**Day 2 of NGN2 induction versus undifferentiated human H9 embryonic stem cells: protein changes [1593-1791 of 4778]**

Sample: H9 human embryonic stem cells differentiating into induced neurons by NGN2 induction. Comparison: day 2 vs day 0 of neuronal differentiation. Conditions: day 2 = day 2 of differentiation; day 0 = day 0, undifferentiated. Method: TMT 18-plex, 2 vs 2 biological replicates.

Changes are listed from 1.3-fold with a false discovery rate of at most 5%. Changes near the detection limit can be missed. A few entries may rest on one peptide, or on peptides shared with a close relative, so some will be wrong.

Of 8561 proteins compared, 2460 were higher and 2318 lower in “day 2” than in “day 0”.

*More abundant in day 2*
- USP31 Ubiquitin carboxyl-terminal hydrolase 31 — 2.1×, 2/2 agree
- CLIC6 Chloride intracellular channel protein 6 — 2.1×, 2/2 agree
- SDCBP Syntenin-1 — 2.1×, 2/2 agree
- SIL1 Nucleotide exchange factor SIL1 — 2.1×, 2/2 agree
- NCOA6 Nuclear receptor coactivator 6 — 2.1×, 2/2 agree
- GPATCH11 G patch domain-containing protein 11 — 2.1×, 2/2 agree
- GLO1 Lactoylglutathione lyase — 2.1×, 2/2 agree
- PLGRKT Plasminogen receptor (KT) — 2.1×, 2/2 agree
- ADAM22 Disintegrin and metalloproteinase domain-containing protein 22 — 2.1×, 2/2 agree
- KHNYN Protein KHNYN — 2.1×, 2/2 agree
- ACTL6B Actin-like protein 6B — 2.1×, 2/2 agree
- ANTXR2 Anthrax toxin receptor 2 — 2.1×, 2/2 agree
- ACBD7 Acyl-CoA-binding domain-containing protein 7 — 2.1×, 2/2 agree
- PRKAA2 5'-AMP-activated protein kinase catalytic subunit alpha-2 — 2.1×, 2/2 agree
- GSTM4 Glutathione S-transferase Mu 4 — 2.1×, 2/2 agree
- NECAB2 N-terminal EF-hand calcium-binding protein 2 — 2.1×, 2/2 agree
- GALNT10 Polypeptide N-acetylgalactosaminyltransferase 10 — 2.1×, 2/2 agree
- ELAC1 Zinc phosphodiesterase ELAC protein 1 — 2.1×, 2/2 agree
- FMO4 Dimethylaniline monooxygenase [N-oxide-forming] 4 — 2.1×, 2/2 agree
- TMEM104 Transmembrane protein 104 — 2.1×, 2/2 agree
- SLC25A35 Solute carrier family 25 member 35 — 2.1×, 2/2 agree
- CDC42EP4 Cdc42 effector protein 4 — 2.1×, 2/2 agree
- ARHGEF12 Rho guanine nucleotide exchange factor 12 — 2.1×, 2/2 agree
- HYCC2 Hyccin 2 — 2.1×, 2/2 agree
- PRKG1 cGMP-dependent protein kinase 1 — 2.1×, 2/2 agree
- CDKN1C Cyclin-dependent kinase inhibitor 1C — 2.1×, 2/2 agree
- MAP6 Microtubule-associated protein 6 — 2.1×, 2/2 agree
- OSBPL7 Oxysterol-binding protein-related protein 7 — 2.1×, 2/2 agree
- NUDT19 Acyl-coenzyme A diphosphatase NUDT19 — 2.1×, 2/2 agree
- SKI Ski oncogene — 2.1×, 2/2 agree
- TMEM134 Transmembrane protein 134 — 2.1×, 2/2 agree
- LNPEP Leucyl-cystinyl aminopeptidase — 2.1×, 2/2 agree
- STK3 Serine/threonine-protein kinase 3 — 2.1×, 2/2 agree
- PTP4A1 Protein tyrosine phosphatase type IVA 1 — 2.1×, 2/2 agree
- LMOD1 Leiomodin-1 — 2.1×, 2/2 agree
- MFAP3 Microfibril-associated glycoprotein 3 — 2.1×, 2/2 agree
- PBXIP1 Pre-B-cell leukemia transcription factor-interacting protein 1 — 2.1×, 2/2 agree
- RIOK3 Serine/threonine-protein kinase RIO3 — 2.1×, 2/2 agree
- CBR4 3-oxoacyl-[acyl-carrier-protein] reductase — 2.1×, 2/2 agree
- CPPED1 Serine/threonine-protein phosphatase CPPED1 — 2.1×, 2/2 agree
- PALM2AKAP2 PALM2-AKAP2 fusion protein — 2.1×, 2/2 agree
- PCYOX1L Prenylcysteine oxidase 1-like — 2.1×, 2/2 agree
- ANKRD13D Ankyrin repeat domain-containing protein 13D — 2.1×, 2/2 agree
- PDE1C Dual specificity calcium/calmodulin-dependent 3',5'-cyclic nucleotide phosphodiesterase 1C — 2.1×, 2/2 agree
- MSRA Mitochondrial peptide methionine sulfoxide reductase — 2.1×, 2/2 agree
- SLC35A1 CMP-sialic acid transporter — 2.1×, 2/2 agree
- FRS2 Fibroblast growth factor receptor substrate 2 — 2.1×, 2/2 agree
- WDR48 WD repeat-containing protein 48 — 2.1×, 2/2 agree
- HOOK3 Protein Hook homolog 3 — 2.1×, 2/2 agree
- SP3 Transcription factor Sp3 — 2.1×, 2/2 agree
- FAM174A Membrane protein FAM174A — 2.1×, 2/2 agree
- CDH24 Cadherin-24 — 2.1×, 2/2 agree
- CLCN5 H(+)/Cl(-) exchange transporter 5 — 2.1×, 2/2 agree
- ARID3A AT-rich interactive domain-containing protein 3A — 2.1×, 2/2 agree
- RABEP2 Rab GTPase-binding effector protein 2 — 2.1×, 2/2 agree
- OTUD7A OTU domain-containing protein 7A — 2.1×, 2/2 agree
- GOLM2 Protein GOLM2 — 2.1×, 2/2 agree
- MPP3 MAGUK p55 subfamily member 3 — 2.1×, 2/2 agree
- SHD SH2 domain-containing adapter protein D — 2.1×, 2/2 agree
- KLHL22 Kelch-like protein 22 — 2.1×, 2/2 agree
- PTPRA Receptor-type tyrosine-protein phosphatase alpha — 2.1×, 2/2 agree
- H1-0 Histone H1.0 — 2.1×, 2/2 agree
- NDUFS5 NADH dehydrogenase [ubiquinone] iron-sulfur protein 5 — 2.1×, 2/2 agree
- HECTD4 Isoform of Q9Y4D8, Probable E3 ubiquitin-protein ligase HECTD4 — 2.1×, 2/2 agree
- HMGCL Hydroxymethylglutaryl-CoA lyase, mitochondrial — 2.1×, 2/2 agree
- ZNF385A Zinc finger protein 385A — 2.1×, 2/2 agree
- LRRN2 Leucine-rich repeat neuronal protein 2 — 2.1×, 2/2 agree
- NFKB2 Nuclear factor NF-kappa-B p100 subunit — 2.1×, 2/2 agree
- COMMD4 COMM domain-containing protein 4 — 2.1×, 2/2 agree
- BRF1 Transcription factor IIIB 90 kDa subunit — 2.1×, 2/2 agree
- GSTK1 Glutathione S-transferase kappa 1 — 2.1×, 2/2 agree
- ATP11B Phospholipid-transporting ATPase IF — 2.1×, 2/2 agree
- GGT7 Glutathione hydrolase 7 — 2.1×, 2/2 agree
- FBXO3 F-box only protein 3 — 2.1×, 2/2 agree
- NPTXR Neuronal pentraxin receptor — 2.1×, 2/2 agree
- ASIC1 Acid-sensing ion channel 1 — 2.1×, 2/2 agree
- POMT1 Protein O-mannosyl-transferase 1 — 2.1×, 2/2 agree
- ASPHD2 Aspartate beta-hydroxylase domain-containing protein 2 — 2.1×, 2/2 agree
- SLC22A15 Solute carrier family 22 member 15 — 2.1×, 2/2 agree
- VMP1 Vacuole membrane protein 1 — 2.1×, 2/2 agree
- RNASEL 2-5A-dependent ribonuclease — 2.1×, 2/2 agree
- PLEKHM1 Pleckstrin homology domain-containing family M member 1 — 2.1×, 2/2 agree
- SPIRE2 Protein spire homolog 2 — 2.1×, 2/2 agree
- STRIP2 Striatin-interacting protein 2 — 2.1×, 2/2 agree
- YPEL3 Protein yippee-like 3 — 2.1×, 2/2 agree
- SARDH Sarcosine dehydrogenase, mitochondrial — 2.1×, 2/2 agree
- GLT8D1 Glycosyltransferase 8 domain-containing protein 1 — 2.1×, 2/2 agree
- LANCL1 Glutathione S-transferase LANCL1 — 2.1×, 2/2 agree
- LRRC24 Leucine-rich repeat-containing protein 24 — 2.1×, 2/2 agree
- LMF2 Lipase maturation factor 2 — 2.1×, 2/2 agree
- KAT6A Histone acetyltransferase KAT6A — 2.1×, 2/2 agree
- CCM2 Cerebral cavernous malformations 2 protein — 2.1×, 2/2 agree
- CYRIA CYFIP-related Rac1 interactor A — 2.1×, 2/2 agree
- TINAGL1 Tubulointerstitial nephritis antigen-like — 2.1×, 2/2 agree
- COPE Coatomer subunit epsilon — 2.1×, 2/2 agree
- RADIL Ras-associating and dilute domain-containing protein — 2.1×, 2/2 agree
- NT5DC3 5'-nucleotidase domain-containing protein 3 — 2×, 2/2 agree
- B3GAT3 Galactosylgalactosylxylosylprotein 3-beta-glucuronosyltransferase 3 — 2×, 2/2 agree
- BCL2 Apoptosis regulator Bcl-2 — 2×, 2/2 agree
- BTN2A1 Butyrophilin subfamily 2 member A1 — 2×, 2/2 agree

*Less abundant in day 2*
- ZNF644 Zinc finger protein 644 — 1.9×, 2/2 agree
- GPATCH8 G patch domain-containing protein 8 — 1.9×, 2/2 agree
- TSPYL2 Testis-specific Y-encoded-like protein 2 — 1.9×, 2/2 agree
- URB2 Unhealthy ribosome biogenesis protein 2 homolog — 1.9×, 2/2 agree
- ARHGAP18 Rho GTPase-activating protein 18 — 1.9×, 2/2 agree
- PTPN12 Tyrosine-protein phosphatase non-receptor type 12 — 1.9×, 2/2 agree
- REST RE1-silencing transcription factor — 1.9×, 2/2 agree
- RPL22 Large ribosomal subunit protein eL22 — 1.9×, 2/2 agree
- CLSTN1 Calsyntenin-1 — 1.9×, 2/2 agree
- ULK4 Serine/threonine-protein kinase ULK4 — 1.9×, 2/2 agree
- MAP9 Microtubule-associated protein 9 — 1.9×, 2/2 agree
- ANXA3 Annexin A3 — 1.9×, 2/2 agree
- LMO7 LIM domain only protein 7 — 1.9×, 2/2 agree
- PHLDB1 Pleckstrin homology-like domain family B member 1 — 1.9×, 2/2 agree
- ZDHHC20 Palmitoyltransferase ZDHHC20 — 1.9×, 2/2 agree
- LGR4 Leucine-rich repeat-containing G-protein coupled receptor 4 — 1.9×, 2/2 agree
- CYB5R2 NADH-cytochrome b5 reductase 2 — 1.9×, 2/2 agree
- DEPDC1B DEP domain-containing protein 1B — 1.9×, 2/2 agree
- DNAJC4 DnaJ homolog subfamily C member 4 — 1.9×, 2/2 agree
- ATP5MK ATP synthase F(0) complex subunit k, mitochondrial — 1.9×, 2/2 agree
- LYN Tyrosine-protein kinase Lyn — 1.9×, 2/2 agree
- WIZ Protein Wiz — 1.9×, 2/2 agree
- CUTC Copper homeostasis protein cutC homolog — 1.9×, 2/2 agree
- REM2 GTP-binding protein REM 2 — 1.9×, 2/2 agree
- RPL9 Large ribosomal subunit protein uL6 — 1.9×, 2/2 agree
- RNF220 E3 ubiquitin-protein ligase RNF220 — 1.9×, 2/2 agree
- KIF22 Kinesin-like protein KIF22 — 1.9×, 2/2 agree
- ADCY2 Adenylate cyclase type 2 — 1.9×, 2/2 agree
- NRP1 Neuropilin-1 — 1.9×, 2/2 agree
- CCNH Cyclin-H — 1.9×, 2/2 agree
- MAGED2 Melanoma-associated antigen D2 — 1.9×, 2/2 agree
- XIAP E3 ubiquitin-protein ligase XIAP — 1.9×, 2/2 agree
- TPGS2 Tubulin polyglutamylase complex subunit 2 — 1.9×, 2/2 agree
- GSDMD Gasdermin-D — 1.9×, 2/2 agree
- HLA-C HLA class I histocompatibility antigen, C alpha chain — 1.9×, 2/2 agree
- QSER1 Isoform of Q2KHR3, Glutamine and serine-rich protein 1 — 1.9×, 2/2 agree
- RBM41 RNA-binding protein 41 — 1.9×, 2/2 agree
- MPHOSPH10 U3 small nucleolar ribonucleoprotein protein MPP10 — 1.8×, 2/2 agree
- RNF169 E3 ubiquitin-protein ligase RNF169 — 1.8×, 2/2 agree
- PCM1 Pericentriolar material 1 protein — 1.8×, 2/2 agree
- SEPTIN10 Septin-10 — 1.8×, 2/2 agree
- C11orf98 Uncharacterized protein C11orf98 — 1.8×, 2/2 agree
- MKI67 Proliferation marker protein Ki-67 — 1.8×, 2/2 agree
- ZHX2 Zinc fingers and homeoboxes protein 2 — 1.8×, 2/2 agree
- RBM25 RNA-binding protein 25 — 1.8×, 2/2 agree
- BRD3 Bromodomain-containing protein 3 — 1.8×, 2/2 agree
- CHD2 Chromodomain-helicase-DNA-binding protein 2 — 1.8×, 2/2 agree
- POU3F1 POU domain, class 3, transcription factor 1 — 1.8×, 2/2 agree
- ZNF680 Zinc finger protein 680 — 1.8×, 2/2 agree
- GPT2 Alanine aminotransferase 2 — 1.8×, 2/2 agree
- INO80B INO80 complex subunit B — 1.8×, 2/2 agree
- PHIP PH-interacting protein — 1.8×, 2/2 agree
- C8orf33 UPF0488 protein C8orf33 — 1.8×, 2/2 agree
- ALPL Alkaline phosphatase, tissue-nonspecific isozyme — 1.8×, 2/2 agree
- KDM2A Lysine-specific demethylase 2A — 1.8×, 2/2 agree
- WWP2 NEDD4-like E3 ubiquitin-protein ligase WWP2 — 1.8×, 2/2 agree
- EIF2S1 Eukaryotic translation initiation factor 2 subunit 1 — 1.8×, 2/2 agree
- FAT3 Protocadherin Fat 3 — 1.8×, 2/2 agree
- QTRT2 Queuine tRNA-ribosyltransferase accessory subunit 2 — 1.8×, 2/2 agree
- PLEKHB2 Pleckstrin homology domain-containing family B member 2 — 1.8×, 2/2 agree
- TRERF1 Transcriptional-regulating factor 1 — 1.8×, 2/2 agree
- NOP9 Nucleolar protein 9 — 1.8×, 2/2 agree
- UNG Uracil-DNA glycosylase — 1.8×, 2/2 agree
- RPL27A Large ribosomal subunit protein uL15 — 1.8×, 2/2 agree
- KIF27 Kinesin-like protein KIF27 — 1.8×, 2/2 agree
- SYN1 Synapsin-1 — 1.8×, 2/2 agree
- KIAA0586 Protein TALPID3 — 1.8×, 2/2 agree
- NSD1 Histone-lysine N-methyltransferase, H3 lysine-36 specific — 1.8×, 2/2 agree
- CLIC1 Chloride intracellular channel protein 1 — 1.8×, 2/2 agree
- MDP1 Magnesium-dependent phosphatase 1 — 1.8×, 2/2 agree
- NUP107 Nuclear pore complex protein Nup107 — 1.8×, 2/2 agree
- CHPF Chondroitin sulfate synthase 2 — 1.8×, 2/2 agree
- TBL1X F-box-like/WD repeat-containing protein TBL1X — 1.8×, 2/2 agree
- RPL7L1 Ribosomal protein uL30-like — 1.8×, 2/2 agree
- TBL3 Transducin beta-like protein 3 — 1.8×, 2/2 agree
- FSAF1 40S small subunit processome assembly factor 1 — 1.8×, 2/2 agree
- TDRP Testis development-related protein — 1.8×, 2/2 agree
- NAA50 N-alpha-acetyltransferase 50 — 1.8×, 2/2 agree
- BOK Bcl-2-related ovarian killer protein — 1.8×, 2/2 agree
- MCM3AP Germinal-center associated nuclear protein — 1.8×, 2/2 agree
- ZBTB12 Zinc finger and BTB domain-containing protein 12 — 1.8×, 2/2 agree
- RPAP2 Putative RNA polymerase II subunit B1 CTD phosphatase RPAP2 — 1.8×, 2/2 agree
- LARGE1 Xylosyl- and glucuronyltransferase LARGE1 — 1.8×, 2/2 agree
- GPC6 Glypican-6 — 1.8×, 2/2 agree
- RFWD3 E3 ubiquitin-protein ligase RFWD3 — 1.8×, 2/2 agree
- TROAP Tastin — 1.8×, 2/2 agree
- MB21D2 Nucleotidyltransferase MB21D2 — 1.8×, 2/2 agree
- KIAA1217 Sickle tail protein homolog — 1.8×, 2/2 agree
- EFTUD2 116 kDa U5 small nuclear ribonucleoprotein component — 1.8×, 2/2 agree
- UBAP2 Ubiquitin-associated protein 2 — 1.8×, 2/2 agree
- SMS Spermine synthase — 1.8×, 2/2 agree
- DNAJC15 DnaJ homolog subfamily C member 15 — 1.8×, 2/2 agree
- TMEM131L Transmembrane protein 131-like — 1.8×, 2/2 agree
- TIMM10B Mitochondrial import inner membrane translocase subunit Tim10 B — 1.8×, 2/2 agree
- ZNF687 Zinc finger protein 687 — 1.8×, 2/2 agree
- LDAF1 Lipid droplet assembly factor 1 — 1.8×, 2/2 agree
- MGA MAX gene-associated protein — 1.8×, 2/2 agree
- HMGN3 High mobility group nucleosome-binding domain-containing protein 3 — 1.8×, 2/2 agree
- IRAK3 Interleukin-1 receptor-associated kinase 3 — 1.8×, 2/2 agree